Title: Proteome of mouse hypothalamus after three weeks at thermoneutrality [1-341 of 7164]

Whole hypothalamus was taken from adult male C57BL/6J mice housed alone at 30 °C for three weeks. At this temperature mice need no extra heat production, so it serves as the baseline for a cold-exposure study. The hypothalamus integrates temperature, hunger and hormonal signals and drives the body's thermoregulatory responses.

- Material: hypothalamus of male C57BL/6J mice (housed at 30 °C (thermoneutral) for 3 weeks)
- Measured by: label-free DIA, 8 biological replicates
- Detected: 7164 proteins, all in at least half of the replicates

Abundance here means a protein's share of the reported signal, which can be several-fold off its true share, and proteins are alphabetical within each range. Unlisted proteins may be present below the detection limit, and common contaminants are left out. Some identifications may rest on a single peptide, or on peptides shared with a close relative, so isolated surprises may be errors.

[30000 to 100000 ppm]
Tuba1a/Tuba1c (Tubulin alpha-1A chain).

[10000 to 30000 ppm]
Actb/Acta2/Actg1/… (Actin, cytoplasmic 1); Atp1a3/Atp1a2 (Sodium/potassium-transporting ATPase subunit alpha-3); Ckb (Creatine kinase B-type); Hba (Hemoglobin subunit alpha); Hbb-b1/Hbb-b2/Hbb-y (Hemoglobin subunit beta-1); Mbp (Myelin basic protein); Plp1 (Myelin proteolipid protein); Tuba4a/Tuba8 (Tubulin alpha-4A chain); Tubb1/Tubb4b/Tubb5/… (Tubulin beta-1 chain); Tubb4b/Tubb5/Tubb2a/… (Tubulin beta-4B chain); Tubb5/Tubb2a/Tubb2b/… (Tubulin beta-5 chain).

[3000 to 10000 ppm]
Acta2/Actg2/Acta1 (Actin, aortic smooth muscle); Aldoa (Fructose-bisphosphate aldolase A); Aldoc/Aldoa (Fructose-bisphosphate aldolase C); Atp1b1 (Sodium/potassium-transporting ATPase subunit beta-1); Atp5f1a (ATP synthase F(1) complex subunit alpha, mitochondrial); Atp5f1b (ATP synthase F(1) complex catalytic subunit beta, mitochondrial); Calb1/Calb2 (Calbindin); Calm1/Calm2/Calm3 (Calmodulin-1); Ckm/Ckb (Creatine kinase M-type); Dpysl2 (Dihydropyrimidinase-related protein 2); Eef1a1/Eef1a2 (Elongation factor 1-alpha 1); Eno1/Eno2/Eno3 (Alpha-enolase); Gapdh (Glyceraldehyde-3-phosphate dehydrogenase); Gna12/Gna13 (Guanine nucleotide-binding protein subunit alpha-12).
Got2 (Aspartate aminotransferase, mitochondrial); H2ax/H2ac21/H2ac15 (Histone H2AX); H2bc21 (Histone H2B type 2-E); H3-5/H3c1/H3c2/… (Histone H3.3C); H4c1 (Histone H4); Hspa8 (Heat shock cognate 71 kDa protein); Mdh1 (Malate dehydrogenase, cytoplasmic); Mdh2 (Malate dehydrogenase, mitochondrial); Mif (Macrophage migration inhibitory factor); Nos1 (Nitric oxide synthase 1); Pgk1 (Phosphoglycerate kinase 1); Pkm (Pyruvate kinase PKM); Ppia (Peptidyl-prolyl cis-trans isomerase A); Rps27a/Uba52 (Ubiquitin-ribosomal protein eS31 fusion protein).
Slc25a4/Slc25a5/Slc25a31 (ADP/ATP translocase 1); Slc6a6 (Sodium- and chloride-dependent taurine transporter); Stxbp1 (Syntaxin-binding protein 1); Thy1 (Thy-1 membrane glycoprotein); Tubb2a/Tubb2b (Tubulin beta-2A chain); Ywhag/Ywhae/Ywhaz/… (14-3-3 protein gamma); Ywhaz (14-3-3 protein zeta/delta).

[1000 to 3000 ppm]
Aco2 (Aconitate hydratase, mitochondrial); Alb (Albumin); Arf2 (ADP-ribosylation factor 2); Arf5 (ADP-ribosylation factor 5); Atp1a1 (Sodium/potassium-transporting ATPase subunit alpha-1); Atp1a2 (Sodium/potassium-transporting ATPase subunit alpha-2); Atp1b2 (Sodium/potassium-transporting ATPase subunit beta-2); Atp5if1 (ATPase inhibitor, mitochondrial); Atp5me (ATP synthase F(0) complex subunit e, mitochondrial); Atp5mf (ATP synthase F(0) complex subunit f, mitochondrial); Atp5po (ATP synthase peripheral stalk subunit OSCP, mitochondrial); Atp6v0d1 (V-type proton ATPase subunit d 1); Atp6v1a (V-type proton ATPase catalytic subunit A); Camk2a/Camk2b/Camk2d (Calcium/calmodulin-dependent protein kinase type II subunit alpha); Cfl1 (Cofilin-1); Ckmt1 (Creatine kinase U-type, mitochondrial); Cltc (Clathrin heavy chain 1); Cnp (2',3'-cyclic-nucleotide 3'-phosphodiesterase); Cox4i1 (Cytochrome c oxidase subunit 4 isoform 1, mitochondrial); Cox5a (Cytochrome c oxidase subunit 5A, mitochondrial); Cox6b1 (Cytochrome c oxidase subunit 6B1); Cox6c (Cytochrome c oxidase subunit 6C); Cox7c (Cytochrome c oxidase subunit 7C, mitochondrial); Cplx1/Cplx2 (Complexin-1); Crmp1/Dpysl3 (Dihydropyrimidinase-related protein 1); Cs (Citrate synthase, mitochondrial); Cycs (Cytochrome c, somatic).
Dbi (Acyl-CoA-binding protein); Dlat (Dihydrolipoyllysine-residue acetyltransferase component of pyruvate dehydrogenase complex, mitochondrial); Dnm1 (Dynamin-1); Dnm3 (Dynamin-3); Eno2 (Gamma-enolase); Gdi1/Gdi2 (Rab GDP dissociation inhibitor alpha); Glud1 (Glutamate dehydrogenase 1, mitochondrial); Glul (Glutamine synthetase); Gnao1 (Guanine nucleotide-binding protein G(o) subunit alpha); Gnb1/Gnb2/Gnb3 (Guanine nucleotide-binding protein G(I)/G(S)/G(T) subunit beta-1); Gnb4/Gnb1/Gnb2/… (Guanine nucleotide-binding protein subunit beta-4); Got1 (Aspartate aminotransferase, cytoplasmic); Gpi (Glucose-6-phosphate isomerase); Gpm6a (Neuronal membrane glycoprotein M6-a); Gstm1 (Glutathione S-transferase Mu 1); H2bc7/H2bc14/H2bc3/… (Histone H2B type 1-F/J/L); Hk1 (Hexokinase-1); Hnrnpa0 (Heterogeneous nuclear ribonucleoprotein A0); Hnrnpa1/Hnrnpa3 (Heterogeneous nuclear ribonucleoprotein A1); Hnrnpa2b1 (Heterogeneous nuclear ribonucleoproteins A2/B1); Hsp90aa1/Hsp90ab1 (Heat shock protein HSP 90-alpha); Hsp90ab1 (Heat shock protein HSP 90-beta); Hspa1l/Hspa2/Hspa5/… (Heat shock 70 kDa protein 1-like); Hspa2/Hspa8 (Heat shock-related 70 kDa protein 2); Hspd1 (60 kDa heat shock protein, mitochondrial); Hspe1 (10 kDa heat shock protein, mitochondrial); Ldha/Ldhb (L-lactate dehydrogenase A chain).
Ldhb (L-lactate dehydrogenase B chain); Map6 (Microtubule-associated protein 6); Mapt (Microtubule-associated protein tau); Marcks (Myristoylated alanine-rich C-kinase substrate); Mog (Myelin-oligodendrocyte glycoprotein); Mtco2 (Cytochrome c oxidase subunit 2); Ncam1 (Neural cell adhesion molecule 1); Ndrg2 (Protein NDRG2); Nefl/Nefm/Ina (Neurofilament light polypeptide); Nme1/Nme2 (Nucleoside diphosphate kinase A); Nsf (Vesicle-fusing ATPase); Pcsk1n (ProSAAS); Pebp1 (Phosphatidylethanolamine-binding protein 1); Pgam1 (Phosphoglycerate mutase 1); Pgk2/Pgk1 (Phosphoglycerate kinase 2); Prdx5 (Peroxiredoxin-5, mitochondrial); Prdx6 (Peroxiredoxin-6); Psap (Prosaposin); Rab3a (Ras-related protein Rab-3A); Rab8a/Rab10/Rab8b/… (Ras-related protein Rab-8A); Rac3/Rac1/Rac2 (Ras-related C3 botulinum toxin substrate 3); Slc1a2 (Excitatory amino acid transporter 2); Slc25a3 (Solute carrier family 25 member 3); Slc25a5 (ADP/ATP translocase 2); Slc6a11 (Sodium- and chloride-dependent GABA transporter 3); Snca/Sncb (Alpha-synuclein); Sncb (Beta-synuclein).
Sod1 (Superoxide dismutase [Cu-Zn]); Stx1a/Stx1b/Stx2 (Syntaxin-1A); Stx1b (Syntaxin-1B); Syn1 (Synapsin-1); Syn2 (Synapsin-2); Syp (Synaptophysin); Tpi1 (Triosephosphate isomerase); Tppp (Tubulin polymerization-promoting protein); Tubb3 (Tubulin beta-3 chain); Tubb4a (Tubulin beta-4A chain); Tubb6/Tubb3 (Tubulin beta-6 chain); Uchl1 (Ubiquitin carboxyl-terminal hydrolase isozyme L1); Vamp3/Vamp2/Vamp1 (Vesicle-associated membrane protein 3); Vdac1 (Non-selective voltage-gated ion channel VDAC1); Vdac2 (Non-selective voltage-gated ion channel VDAC2); Vsnl1 (Visinin-like protein 1); Ywhae (14-3-3 protein epsilon).

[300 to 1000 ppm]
Abat (4-aminobutyrate aminotransferase, mitochondrial); Acat1 (Acetyl-CoA acetyltransferase, mitochondrial); Acot7 (Cytosolic acyl coenzyme A thioester hydrolase); Ak1 (Adenylate kinase isoenzyme 1); Amph (Amphiphysin); Anxa5 (Annexin A5); Ap1b1/Ap2b1 (AP-1 complex subunit beta-1); Ap2a1/Ap2a2 (AP-2 complex subunit alpha-1); Ap2m1 (AP-2 complex subunit mu); Apoa1 (Apolipoprotein A-I); Arf4/Arf5/Arf2 (ADP-ribosylation factor 4); Arhgdia (Rho GDP-dissociation inhibitor 1); Atp5f1c (ATP synthase F(1) complex subunit gamma, mitochondrial); Atp5f1d (ATP synthase F(1) complex subunit delta, mitochondrial); Atp5mc2 (ATP synthase F(0) complex subunit C2, mitochondrial); Atp5mg (ATP synthase F(0) complex subunit g, mitochondrial); Atp5pb (ATP synthase peripheral stalk subunit b, mitochondrial); Atp5pd (ATP synthase peripheral stalk subunit d, mitochondrial); Atp5pf (ATP synthase peripheral stalk subunit F6, mitochondrial); Atp6v0a1 (V-type proton ATPase 116 kDa subunit a 1); Atp6v1b2 (V-type proton ATPase subunit B, brain isoform); Atp6v1e1 (V-type proton ATPase subunit E 1).
Atp6v1f (V-type proton ATPase subunit F); Basp1 (Brain acid soluble protein 1); Bcan (Brevican core protein); C1qbp (Complement component 1 Q subcomponent-binding protein, mitochondrial); Ca2 (Carbonic anhydrase 2); Calb2 (Calretinin); Camk2b (Calcium/calmodulin-dependent protein kinase type II subunit beta); Capza1/Capza2 (F-actin-capping protein subunit alpha-1); Cct8 (T-complex protein 1 subunit theta); Cd81 (CD81 antigen); Cisd1 (CDGSH iron-sulfur domain-containing protein 1); Clta (Clathrin light chain A); Cmpk1 (UMP-CMP kinase); Cntn1 (Contactin-1); Cotl1 (Coactosin-like protein); Cox5b (Cytochrome c oxidase subunit 5B, mitochondrial); Cox6a1 (Cytochrome c oxidase subunit 6A1, mitochondrial); Cox7a2 (Cytochrome c oxidase subunit 7A2, mitochondrial); Cyc1 (Cytochrome c1, heme protein, mitochondrial); Ddah2/Ddah1 (Putative hydrolase DDAH2); Dld (Dihydrolipoyl dehydrogenase, mitochondrial); Dlst (Dihydrolipoyllysine-residue succinyltransferase component of 2-oxoglutarate dehydrogenase complex, mitochondrial).
Dnm1l (Dynamin-1-like protein); Dpysl3 (Dihydropyrimidinase-related protein 3); Dpysl5 (Dihydropyrimidinase-related protein 5); Dstn (Destrin); Dynll2 (Dynein light chain 2, cytoplasmic); Eef1a2 (Elongation factor 1-alpha 2); Fabp3 (Fatty acid-binding protein, heart); Fabp5 (Fatty acid-binding protein 5); Fh (Fumarate hydratase, mitochondrial); Fkbp1a (Peptidyl-prolyl cis-trans isomerase FKBP1A); Fth1 (Ferritin heavy chain); Fxyd6 (FXYD domain-containing ion transport regulator 6); Gap43 (Neuromodulin); Gda (Guanine deaminase); Gdi2 (Rab GDP dissociation inhibitor beta); Gfap (Glial fibrillary acidic protein); Glo1 (Lactoylglutathione lyase); Gnb2 (Guanine nucleotide-binding protein G(I)/G(S)/G(T) subunit beta-2); Gng2 (Guanine nucleotide-binding protein G(I)/G(S)/G(O) subunit gamma-2); Gstm6/Gstm1/Gstm2/… (Glutathione S-transferase Mu 6); Gstp1 (Glutathione S-transferase P 1); H1-4 (Histone H1.4).
Hint1 (Adenosine 5'-monophosphoramidase HINT1); Hpca/Ncald (Neuron-specific calcium-binding protein hippocalcin); Hprt1 (Hypoxanthine-guanine phosphoribosyltransferase); Hsp90b1/Hsp90ab1 (Endoplasmin); Hspa1b/Hspa8/Hspa1a (Heat shock 70 kDa protein 1B); Hspa5 (Endoplasmic reticulum chaperone BiP); Hspa9 (Stress-70 protein, mitochondrial); Idh3a (Isocitrate dehydrogenase [NAD] subunit alpha, mitochondrial); Idh3g (Isocitrate dehydrogenase [NAD] subunit gamma 1, mitochondrial); Ina (Alpha-internexin); Lsamp (Limbic system-associated membrane protein); Ly6h (Lymphocyte antigen 6H); Mag (Myelin-associated glycoprotein); Mal2 (Protein MAL2); Map1b/Map1a (Microtubule-associated protein 1B); Map1lc3a/Map1lc3b (Microtubule-associated protein 1 light chain 3 alpha); Map2 (Microtubule-associated protein 2); Mapk1 (Mitogen-activated protein kinase 1); Mapre3 (Microtubule-associated protein RP/EB family member 3); Mtatp8 (ATP synthase F(0) complex subunit 8); Napg (Gamma-soluble NSF attachment protein); Ncdn (Neurochondrin).
Ndufa13 (NADH dehydrogenase [ubiquinone] 1 alpha subcomplex subunit 13); Ndufa2 (NADH dehydrogenase [ubiquinone] 1 alpha subcomplex subunit 2); Ndufa4 (Cytochrome c oxidase subunit NDUFA4); Ndufa8 (NADH dehydrogenase [ubiquinone] 1 alpha subcomplex subunit 8); Ndufb10 (NADH dehydrogenase [ubiquinone] 1 beta subcomplex subunit 10); Ndufb5 (NADH dehydrogenase [ubiquinone] 1 beta subcomplex subunit 5, mitochondrial); Ndufc2 (NADH dehydrogenase [ubiquinone] 1 subunit C2); Ndufs1 (NADH-ubiquinone oxidoreductase 75 kDa subunit, mitochondrial); Ndufs2 (NADH dehydrogenase [ubiquinone] iron-sulfur protein 2, mitochondrial); Ndufs3 (NADH dehydrogenase [ubiquinone] iron-sulfur protein 3, mitochondrial); Ndufs4 (NADH dehydrogenase [ubiquinone] iron-sulfur protein 4, mitochondrial); Ndufv2 (NADH dehydrogenase [ubiquinone] flavoprotein 2, mitochondrial); Nefm/Ina (Neurofilament medium polypeptide); Negr1 (Neuronal growth regulator 1); Nipsnap1 (Protein NipSnap homolog 1); Nptn (Neuroplastin); Omg (Oligodendrocyte-myelin glycoprotein); Pacsin1 (Protein kinase C and casein kinase substrate in neurons protein 1); Pafah1b2 (Platelet-activating factor acetylhydrolase IB subunit alpha2); Park7 (Parkinson disease protein 7 homolog); Pcp4 (Calmodulin regulator protein PCP4); Pdha1 (Pyruvate dehydrogenase E1 component subunit alpha, somatic form, mitochondrial).
Pdhb (Pyruvate dehydrogenase E1 component subunit beta, mitochondrial); Pdxk (Pyridoxal kinase); Pdxp (Chronophin); Pfkm (ATP-dependent 6-phosphofructokinase, muscle type); Pfn2 (Profilin-2); Pgam2/Pgam1 (Phosphoglycerate mutase 2); Pgrmc1 (Membrane-associated progesterone receptor component 1); Pmpcb/Uqcrc1 (Mitochondrial-processing peptidase subunit beta); Ppp2cb/Ppp2ca (Serine/threonine-protein phosphatase 2A catalytic subunit beta isoform); Ppp2r1a (Serine/threonine-protein phosphatase 2A 65 kDa regulatory subunit A alpha isoform); Ppp3ca (Protein phosphatase 3 catalytic subunit alpha); Ppp3cb/Ppp3ca (Serine/threonine-protein phosphatase 2B catalytic subunit beta isoform); Prdx1 (Peroxiredoxin-1); Prdx2 (Peroxiredoxin-2); Prdx4/Prdx1 (Peroxiredoxin-4); Ptprz1 (Receptor-type tyrosine-protein phosphatase zeta); Pura (Transcriptional activator protein Pur-alpha); Pygb (Glycogen phosphorylase, brain form); Qdpr (Dihydropteridine reductase); Rab11b (Ras-related protein Rab-11B); Rab15 (Ras-related protein Rab-15); Rabep1 (Rab GTPase-binding effector protein 1).
Ran (GTP-binding nuclear protein Ran); Rtn3 (Reticulon-3); Scg2 (Secretogranin-2); Sdhb (Succinate dehydrogenase [ubiquinone] iron-sulfur subunit, mitochondrial); Sepsecs (O-phosphoseryl-tRNA(Sec) selenium transferase); Septin11/Septin8 (Septin-11); Septin3 (Neuronal-specific septin-3); Septin5 (Septin-5); Septin7/Septin10 (Septin-7); Sh3gl1/Sh3gl2 (Endophilin-A2); Sh3gl2 (Endophilin-A1); Shd (SH2 domain-containing adapter protein D); Sirt2 (NAD-dependent protein deacetylase sirtuin-2); Skp1 (S-phase kinase-associated protein 1); Slc17a7/Slc17a8/Slc17a6 (Vesicular glutamate transporter 1); Slc1a6/Slc1a3 (Excitatory amino acid transporter 4); Slc25a11 (Mitochondrial 2-oxoglutarate/malate carrier protein); Slc25a12/Slc25a13 (Electrogenic aspartate/glutamate antiporter SLC25A12, mitochondrial); Slc25a22/Slc25a18 (Mitochondrial glutamate carrier 1); Slc3a2 (Amino acid transporter heavy chain SLC3A2); Slc4a4 (Electrogenic sodium bicarbonate cotransporter 1); Snap25 (Synaptosomal-associated protein 25).
Snap91 (Clathrin coat assembly protein AP180); Sod2 (Superoxide dismutase [Mn], mitochondrial); Sptan1 (Spectrin alpha chain, non-erythrocytic 1); Sptbn1 (Spectrin beta chain, non-erythrocytic 1); Srrm2 (Serine/arginine repetitive matrix protein 2); Srsf3 (Serine/arginine-rich splicing factor 3); Stip1 (Stress-induced-phosphoprotein 1); Stmn1 (Stathmin); Sucla2 (Succinate--CoA ligase [ADP-forming] subunit beta, mitochondrial); Suclg1 (Succinate--CoA ligase [ADP/GDP-forming] subunit alpha, mitochondrial); Sv2a (Synaptic vesicle glycoprotein 2A); Syngr1 (Synaptogyrin-1); Syngr3 (Synaptogyrin-3); Syt1/Syt2 (Synaptotagmin-1); Tagln3 (Transgelin-3); Tkt (Transketolase); Tmsb4x/Tmsb10 (Thymosin beta-4); Tnnc2 (Troponin C, skeletal muscle); Tpm1 (Tropomyosin alpha-1 chain); Tpm3/Tpm1/Tpm2 (Tropomyosin alpha-3 chain); Tubb2b (Tubulin beta-2B chain); Tufm (Elongation factor Tu, mitochondrial).
Txn (Thioredoxin); Uba1 (Ubiquitin-like modifier-activating enzyme 1); Ube2n (Ubiquitin-conjugating enzyme E2 N); Ube2v1/Ube2v2 (Ubiquitin-conjugating enzyme E2 variant 1); Uqcr10 (Cytochrome b-c1 complex subunit 9); Uqcrb (Cytochrome b-c1 complex subunit 7); Uqcrc1 (Cytochrome b-c1 complex subunit 1, mitochondrial); Uqcrc2 (Cytochrome b-c1 complex subunit 2, mitochondrial); Uqcrfs1 (Cytochrome b-c1 complex subunit Rieske, mitochondrial); Uqcrh (Cytochrome b-c1 complex subunit 6, mitochondrial); Uqcrq (Cytochrome b-c1 complex subunit 8); Vapb/Vapa (Vesicle-associated membrane protein-associated protein B); Vat1 (Synaptic vesicle membrane protein VAT-1 homolog); Vat1l (Synaptic vesicle membrane protein VAT-1 homolog-like); Vcp (Transitional endoplasmic reticulum ATPase); Vdac3 (Non-selective voltage-gated ion channel VDAC3); Wdr1 (WD repeat-containing protein 1); Ywhab (14-3-3 protein beta/alpha); Ywhah (14-3-3 protein eta); Ywhaq (14-3-3 protein theta).

Cytoskeletal tubulins and actin lead the list, with myelin basic protein and proteolipid protein from oligodendrocyte myelin close behind. The neuronal Na+/K+-ATPase alpha-3 subunit, brain creatine kinase and nitric oxide synthase 1 are also near the top. Haemoglobin chains are high, which points to residual blood in the tissue.